GHDC GH3 domain-containing protein, Homo sapiens [Q8N2G8] (entries 1 to 207 of 415)

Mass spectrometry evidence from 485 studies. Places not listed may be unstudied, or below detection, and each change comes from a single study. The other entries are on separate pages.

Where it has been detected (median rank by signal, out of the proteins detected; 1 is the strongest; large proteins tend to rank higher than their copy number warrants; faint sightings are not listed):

kidney tubules	no. 870 of 5000 (1 study)
jejunal enteroids	no. 1100 of 6700 (1 study)
jejunal enterocytes	no. 1100 of 6200 (1 study)
jejunal mucosa	no. 1100 of 6400 (1 study)
adrenal gland	no. 1300 of 6300 (3 studies, 980 to 1600)
TT cells	no. 1600 of 8100 (1 study)
HEK293 Flp-In cells	no. 1700 of 8400 (1 study)
iris	no. 1000 of 2800 (1 study)
skin mast cells	no. 1100 of 2900 (1 study)
hepatocyte spheroids	no. 1200 of 3400 (2 studies, 520 to 2000)
CD4+ T cells	no. 2000 of 7700 (1 study)
Hs 578T cells	no. 1800 of 5800 (1 study)
HL-60 cells	no. 1800 of 5700 (3 studies, 1600 to 2500)
adipose tissue mast cells	no. 1300 of 3000 (1 study)
pleura	no. 1800 of 5500 (1 study)
exocrine pancreas	no. 1900 of 5800 (2 studies, 1500 to 2200)
KM12SM cells	no. 2000 of 6700 (1 study)
kidney tubulointerstitium	no. 2100 of 6800 (1 study)
articular chondrocytes	no. 2200 of 7200 (1 study)
D283 Med cells	no. 2500 of 9600 (1 study)
bone marrow plasma cells	no. 1800 of 4900 (2 studies, 1400 to 2200)
platelets	no. 1600 of 3500 (3 studies, 1300 to 2000)
hepatocytes	no. 1700 of 4100 (5 studies, 1400 to 1900)
pancreatic islets	no. 2000 of 5800 (2 studies, 1700 to 2400)
KM12C cells	no. 2200 of 6800 (1 study)
thyroid	no. 1200 of 1900 (1 study)
pancreatic neuroendocrine neoplasm	no. 2300 of 7000 (1 study)
SW1463 cells	no. 2600 of 8600 (1 study)
GSC456 glioblastoma stem cells	no. 2300 of 7000 (1 study)
hepatic stellate cells	no. 2200 of 6400 (1 study)
proximal tubular epithelial cells	no. 2300 of 6400 (1 study)
Calu-3 cells	no. 2400 of 7400 (2 studies, 2200 to 2700)
kidney cortex	no. 1900 of 4600 (2 studies, 1900 to 2000)
blood platelets	no. 1200 of 1900 (1 study)
brain	no. 2100 of 5500 (2 studies, 1600 to 2700)
LX-2 cells	no. 2500 of 7300 (2 studies, 1600 to 3300)
cultured cancer cells	no. 2700 of 8300 (1 study)
T47D cells	no. 2300 of 5900 (3 studies, 1600 to 3000)
synovial membrane	no. 2500 of 7000 (1 study)
monocyte-derived macrophages	no. 2300 of 5700 (6 studies, 1100 to 4000)
NT2-D1 cells	no. 2100 of 4800 (1 study)
KM12L4a cells	no. 2300 of 5600 (1 study)
MV4-11 cells	no. 2600 of 7000 (4 studies, 1900 to 2700)
Calu-3 cells (Homo sapiens with Severe acute respiratory syndrome coronavirus 2)	no. 2700 of 7400 (3 studies, 2400 to 3400)
medulloblastoma tumor	no. 2800 of 8300 (1 study)
exocrine pancreas parenchyma	no. 2400 of 5900 (1 study)
AML blasts	no. 2400 of 5800 (2 studies, 1500 to 3300)
macrophages	no. 1900 of 3600 (2 studies, 1500 to 2300)
kidney	no. 2000 of 4200 (4 studies, 1600 to 2800)
intestine	no. 1600 of 2600 (1 study)
HepG2 cells	no. 2800 of 7700 (13 studies, middle half 2400 to 3300)
pancreas	no. 2500 of 6200 (3 studies, 1800 to 2600)
substantia nigra	no. 2300 of 5000 (2 studies, 2000 to 2500)
prefrontal cortex	no. 3000 of 8500 (1 study)
NB1 cells	no. 3000 of 8300 (2 studies, 1300 to 4600)
MM.1S cells	no. 2500 of 5900 (5 studies, 1900 to 4000)
T cells	no. 2100 of 4000 (1 study)
A549 cells (Homo sapiens with Influenza A virus)	no. 3100 of 8800 (2 studies, 2900 to 3300)
JJN-3 cells	no. 3000 of 8400 (1 study)
melanoma	no. 2800 of 7300 (3 studies, 2000 to 4300)
patient-derived tumoroids	no. 2700 of 6600 (1 study)
OCI-AML2 cells	no. 2600 of 6100 (1 study)
low-grade serous ovarian carcinoma cell lines	no. 2500 of 5500 (1 study)
entorhinal cortex	no. 2300 of 4800 (1 study)
LPS141 cells	no. 2800 of 6600 (1 study)
thoracic aorta	no. 2800 of 6800 (1 study)
ovarian carcinoma	no. 2300 of 4400 (1 study)
carotid atherosclerotic plaque	no. 2300 of 4400 (1 study)
SKM-1 cells	no. 2600 of 6000 (1 study)
RMG-1 cells	no. 1700 of 2500 (1 study)
THP-1 cells	no. 2700 of 6100 (9 studies, middle half 2600 to 3100)
lung	no. 3200 of 8800 (3 studies, 3100 to 4500)
granulosa cells	no. 2300 of 4600 (3 studies, 2200 to 2800)
valve interstitial cells	no. 3000 of 7600 (1 study)
kidney tubular epithelial cells	no. 3300 of 9200 (1 study)
primary hepatocytes	no. 2600 of 5400 (2 studies)
liver spheroids	no. 2700 of 5900 (1 study)
LS180 cells	no. 3700 of 11000 (1 study)
perirhinal cortex	no. 2500 of 4900 (1 study)
SK-MEL-28 cells	no. 3700 of 11000 (1 study)
breast tumor	no. 2500 of 4900 (3 studies, 2400 to 2600)
Caco-2 cells	no. 2600 of 5200 (3 studies, 2200 to 3300)
pancreatic stroma	no. 2600 of 5300 (1 study)
bronchoalveolar lavage fluid	no. 2400 of 4600 (1 study)
peripheral blood mononuclear cells	no. 2800 of 6100 (4 studies, 1700 to 3200)
MAST109 cells	no. 3400 of 8700 (1 study)
A-498 cells	no. 3100 of 7400 (1 study)
skin tumor	no. 2900 of 6500 (1 study)
Huh7 cells (Homo sapiens with SARS coronavirus)	no. 2900 of 6500 (1 study)
OE19 cells	no. 2100 of 3200 (1 study)
SU.86.86 cells	no. 3300 of 7900 (1 study)
EA.hy926 cells	no. 3300 of 7900 (2 studies, 3000 to 3500)
bile duct	no. 2500 of 4600 (1 study)
liver	no. 2600 of 4900 (13 studies, middle half 2400 to 2900)
ME-1 cells	no. 2800 of 5800 (1 study)
iPSC-derived microglia	no. 3000 of 6500 (3 studies, 1700 to 4100)
OCI-Ly1 cells	no. 3400 of 7900 (1 study)
VL-17A cells	no. 3000 of 6100 (1 study)
MDA-MB-231 cells	no. 3000 of 6200 (15 studies, middle half 2600 to 3800)
glioblastoma	no. 3500 of 8300 (2 studies, 1800 to 5200)
MOLM-13 cells	no. 2900 of 5800 (3 studies, 2100 to 3500)
22Rv1 cells	no. 3000 of 6000 (5 studies, 1700 to 3900)
Huh7 cells (Homo sapiens with Severe acute respiratory syndrome coronavirus 2)	no. 3400 of 7600 (1 study)
leukemic stem/progenitor cells	no. 3400 of 7800 (1 study)
A549-ACE2 cells (Homo sapiens with Severe acute respiratory syndrome coronavirus 2)	no. 3100 of 6300 (1 study)
KCNR cells	no. 3600 of 8700 (1 study)
pancreatic tumor epithelium	no. 2200 of 3200 (1 study)
Huh7 cells (Homo sapiens with MERS coronavirus)	no. 3200 of 6900 (1 study)
intestinal organoid monolayers (Homo sapiens with microbial community)	no. 3100 of 6300 (1 study)
SK-N-BE(2) cells	no. 3200 of 6600 (2 studies, 2600 to 3700)
interventricular septum	no. 2900 of 5400 (1 study)
KYSE-270 cells	no. 3500 of 8300 (1 study)
Ramos cells	no. 3200 of 6700 (2 studies, 2800 to 3600)
mobilized peripheral blood CD34+ cells	no. 3600 of 8300 (1 study)
sperm	no. 2800 of 5000 (3 studies, 2700 to 3200)
MFM223 and MDA-MB-231 cells	no. 3300 of 6900 (1 study)
temporal cortex	no. 2700 of 4800 (2 studies)
aortic valve	no. 2400 of 3800 (1 study)
NCI-H660 cells	no. 3800 of 9500 (1 study)
skeletal muscle	no. 2800 of 5100 (1 study)
293T cells	no. 3500 of 7600 (1 study)
THP-1 macrophages	no. 3000 of 5500 (5 studies, 2200 to 4300)
enteroids	no. 3200 of 6300 (1 study)
U-87 MG cells	no. 3600 of 7900 (2 studies, 3400 to 3700)
A549-ACE2 cells	no. 3200 of 6300 (1 study)
blood neutrophils	no. 2500 of 4000 (5 studies, 2000 to 2900)
KM12 cells	no. 3000 of 5500 (2 studies, 2000 to 4000)
SET-2 cells	no. 3100 of 5900 (1 study)
glioma stem cells	no. 3700 of 8500 (2 studies, 3200 to 4300)
WM239A cells	no. 3400 of 7200 (1 study)
293T cells (Homo sapiens with Severe acute respiratory syndrome coronavirus 2)	no. 3500 of 7600 (1 study)
colorectal tumor	no. 3700 of 8000 (2 studies, 2300 to 5100)
frontal cortex	no. 3000 of 5500 (2 studies, 2800 to 3300)
iPSC-derived macrophages	no. 3000 of 5300 (3 studies, 1900 to 3700)
pancreatic tumor	no. 3700 of 8200 (2 studies, 3700 to 3800)
dermal fibroblasts	no. 3500 of 7500 (2 studies, 2900 to 4200)
colon cancer cells	no. 3200 of 6100 (1 study)
prostate cancer cells	no. 4100 of 9600 (1 study)
Caco-2 cells (Homo sapiens with Severe acute respiratory syndrome coronavirus 2)	no. 3300 of 6300 (2 studies)
liver endothelial cells	no. 3800 of 8400 (1 study)
OCI-AML3 cells	no. 3200 of 6000 (1 study)
UT-7 cells	no. 3200 of 5900 (1 study)
SK-BR-3 cells	no. 3100 of 5600 (1 study)
iPSC-derived cardiomyocytes	no. 4400 of 11000 (1 study)
NCI-H929 cells	no. 3900 of 8500 (1 study)
Huh7 cells	no. 3600 of 7400 (9 studies, middle half 3300 to 3800)
MEG-01 cells	no. 3600 of 7300 (2 studies, 3000 to 4200)
prostate cancer organoids	no. 3500 of 7100 (1 study)
SNU-387 cells	no. 3300 of 6300 (2 studies, 3200 to 3500)
SW480 cells	no. 3600 of 7400 (6 studies, 2700 to 4400)
SCaBER cells	no. 3100 of 5400 (1 study)
N/TERT-1 keratinocytes	no. 3500 of 6900 (1 study)
neutrophils	no. 3000 of 5000 (1 study)
TEX cells	no. 3500 of 6800 (1 study)
Mast97 cells	no. 4000 of 8700 (1 study)
MDA-MB-415 cells	no. 2700 of 4000 (1 study)
head and neck squamous cell carcinoma tumor	no. 4100 of 9200 (1 study)
RH36 cells	no. 2800 of 4300 (1 study)
BT-549 cells	no. 3700 of 7200 (2 studies, 3300 to 4000)
colon	no. 2900 of 4400 (3 studies, 2300 to 3900)
A549 cells	no. 3700 of 7300 (17 studies, middle half 3400 to 4200)
RPMI-8226 cells	no. 3400 of 6200 (2 studies, 2600 to 4200)
microglia	no. 3700 of 7200 (1 study)
colon mucosa	no. 3000 of 4900 (1 study)
LNCaP cells	no. 3800 of 7700 (2 studies, 1800 to 5900)
aortic endothelial cells	no. 4000 of 8600 (1 study)
K562 cells	no. 3600 of 7000 (11 studies, middle half 3000 to 4100)
SW620 cells	no. 3800 of 7300 (2 studies, 3600 to 3900)
gingival fibroblasts (Homo sapiens with Human alphaherpesvirus 1)	no. 3200 of 5200 (1 study)
SIG-M5 cells	no. 3400 of 5800 (1 study)
cultured adipocytes	no. 3400 of 6000 (1 study)
MDA-MB-468 cells	no. 4100 of 8800 (2 studies, 4000 to 4300)
medulloblastoma	no. 3900 of 7700 (2 studies, 2800 to 4900)
peripheral blood leukemia cells	no. 3300 of 5600 (3 studies, 3300 to 3500)
Ewing sarcoma xenograft tumors (Homo sapiens with Mus musculus)	no. 3300 of 5600 (1 study)
skin fibroblasts	no. 3800 of 7300 (2 studies, 3100 to 4600)
testis	no. 3400 of 5700 (1 study)
MIA PaCa-2 cells	no. 3700 of 6900 (4 studies, 3400 to 4400)
AML cells	no. 3600 of 6300 (2 studies, 3400 to 3800)
lung tumor	no. 3700 of 6800 (2 studies, 3400 to 4100)
BE(2)-C cells	no. 3900 of 7400 (1 study)
peripheral blood AML blasts	no. 3400 of 5500 (1 study)
ML-2 cells	no. 3500 of 5800 (1 study)
Ishikawa cells	no. 3800 of 6800 (1 study)
skull	no. 3300 of 5100 (1 study)
PLB-985 cells	no. 3500 of 5900 (1 study)
CA1 region of hippocampus	no. 3300 of 5300 (1 study)
vertebra	no. 3500 of 5700 (1 study)
liver sinusoidal endothelial cells	no. 3800 of 6800 (1 study)
cancer cell lines	no. 3700 of 6600 (1 study)
ovarian tumor	no. 3900 of 7300 (3 studies, 3900 to 4000)
brain endothelial cells	no. 4300 of 8500 (1 study)
HCT116 cells	no. 4100 of 7800 (9 studies, middle half 3900 to 5000)
OVCAR-3 cells	no. 4300 of 8700 (2 studies, 3900 to 4700)
Burkitt lymphoma tumor	no. 3200 of 4900 (1 study)
CD34+ hematopoietic stem/progenitor cells	no. 3900 of 7000 (1 study)
skin	no. 3300 of 5000 (2 studies, 3000 to 3600)
RCC4 cells	no. 3700 of 6300 (1 study)
renal proximal tubular epithelial cells (Homo sapiens with BK polyomavirus)	no. 4100 of 7500 (1 study)
1321N1 cells	no. 4900 of 11000 (1 study)
MM6 cells	no. 3600 of 5900 (1 study)
U2OS cells	no. 4200 of 8000 (5 studies, 3300 to 5400)
white matter	no. 3900 of 6900 (1 study)
HPAF-II cells	no. 3300 of 4900 (1 study)
iPSC-derived cardioids	no. 3200 of 4600 (1 study)
memory T cells	no. 3500 of 5500 (1 study)
HT-29 cells	no. 4500 of 9100 (3 studies, 3700 to 5100)